# Metabolite changes in P. falciparum-infected red blood cells after 6 h of dihydroartemisinin

Red blood cells infected with ring-stage P. falciparum 3D7 were treated with 300 nM dihydroartemisinin or with vehicle for 6 hours before whole-culture metabolite extraction. Artemisinins carry a peroxide that is thought to be activated by iron from haem freed during the parasite's digestion of host haemoglobin.

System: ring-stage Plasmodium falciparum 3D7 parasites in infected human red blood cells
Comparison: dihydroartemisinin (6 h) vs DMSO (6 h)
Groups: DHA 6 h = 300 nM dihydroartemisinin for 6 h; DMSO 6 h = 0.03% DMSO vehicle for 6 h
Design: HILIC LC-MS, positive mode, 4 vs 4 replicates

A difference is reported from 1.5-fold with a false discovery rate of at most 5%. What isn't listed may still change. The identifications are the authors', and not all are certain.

Of 369 compounds tested, none was higher and 1 lower in “DHA 6 h” than in “DMSO 6 h”.

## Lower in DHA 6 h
Name,Factor,Consistent replicates,q
Ala-Pro,7.2x,4/4,0.0004

Ala-Pro stands out, falling in treated cultures. This dipeptide plausibly comes from haemoglobin digestion, and its drop points to an early block in that pathway. Its identity rests on mass, and isomeric dipeptides cannot be excluded.